ABCB6 ABC transporter B family member 6 in Arabidopsis thaliana

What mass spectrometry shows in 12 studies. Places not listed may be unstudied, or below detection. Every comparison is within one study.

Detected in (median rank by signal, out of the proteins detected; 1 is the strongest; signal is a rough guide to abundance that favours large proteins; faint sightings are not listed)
  root — #2700 of 7100 (4 studies, 1100 to 4400)
  whole plant — #3900 of 10000 (1 study)
  seedling — #3500 of 5800 (1 study)
  seed — #5000 of 7800 (1 study)

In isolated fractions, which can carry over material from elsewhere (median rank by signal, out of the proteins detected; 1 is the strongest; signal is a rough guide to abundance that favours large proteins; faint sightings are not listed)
  root, plasma membrane — #550 of 4800 (1 study)

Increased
  Arabidopsis thaliana plants | nitrogen starvation vs control with nitrogen, in atg5 knockout | 1.7-fold (n=4)

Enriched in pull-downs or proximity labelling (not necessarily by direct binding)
  anti-GFP pull-downs from leaves of adult Arabidopsis thaliana plants inoculated with Pseudomonas syringae pv. tomato DC3000 (HopZ1a) | YFP-RH3 pull-down vs untransformed control, Pst DC3000 (HopZ1a) inoculated | quantified only in RH3 HopZ1a (n=3)
  streptavidin pull-downs from biotin-treated rhm1-1 mutant seedlings expressing TurboID-YFP-LTI6b vs streptavidin pull-downs from biotin-treated rhm1-1 mutant seedlings without TurboID construct | TurboID-YFP-LTI6b pull-down vs untagged rhm1-1 background | quantified only in LTI6b in rhm1-1 (n=3)
  streptavidin pull-downs from 7-day-old Arabidopsis thaliana seedlings expressing TurboID-Venus-ROP6 vs streptavidin pull-downs from 7-day-old Arabidopsis thaliana seedlings expressing TurboID-YFP | TurboID-ROP6 pull-down vs TurboID-YFP alone, both IAA-treated | quantified only in ROP6 IAA (n=3)